== Arabidopsis thaliana Allene oxide cyclase 3, chloroplastic (AOC3) [Q9LS01] ==

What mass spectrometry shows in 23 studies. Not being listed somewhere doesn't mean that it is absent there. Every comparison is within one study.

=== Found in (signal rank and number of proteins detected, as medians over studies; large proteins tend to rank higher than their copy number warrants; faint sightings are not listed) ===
- cell suspension culture: #740 of 4800 (1 study)
- root: #890 of 4800 (7 studies, 380 to 3600)
- cultured cells: #1100 of 3500 (3 studies, 640 to 2000)
- seedling: #2400 of 5200 (4 studies, 2200 to 4400)
- whole plant: #2600 of 5600 (4 studies, 1400 to 5100)
- seed: #3900 of 7800 (1 study)

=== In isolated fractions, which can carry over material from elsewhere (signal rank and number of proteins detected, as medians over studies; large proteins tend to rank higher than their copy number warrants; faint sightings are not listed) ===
- root, plasma membrane: #1200 of 4800 (1 study)

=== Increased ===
- ciaf1-1 mutant vs wild type Col-0 [leaves of mature rosette of Arabidopsis thaliana]: 1.4× (n=2)
- pNHP1 line vs wild type [leaves of 28-day-old Arabidopsis thaliana plants]: 2.5× (n=3)
- pNHP2 line vs wild type [leaves of 28-day-old Arabidopsis thaliana plants]: 2.8× (n=3)
- 150 mM NaCl for 2 days vs untreated, in Col-0 [seedlings of Arabidopsis thaliana Col-0]: 2.9× (n=3)
- snap33-1 mutant vs wild type [12-day-old Arabidopsis thaliana seedlings]: 2.2× (n=3)
- carbon starvation vs control with carbon [Arabidopsis thaliana Col-0 plants]: 1.8× (n=4)
- nitrogen starvation vs control with nitrogen, in atg7 knockout [Arabidopsis thaliana plants]: 1.5× (n=4)
- nitrogen starvation vs control with nitrogen, in atg8 nine-gene mutant [Arabidopsis thaliana plants]: 2.4× (n=4)

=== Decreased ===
- proUBQ10::sfGFP-MfnG (OMY-producing) vs wild type [roots of 14-day-old Arabidopsis thaliana seedlings grown on MS Gelzan plates]: 1.5× (n=3)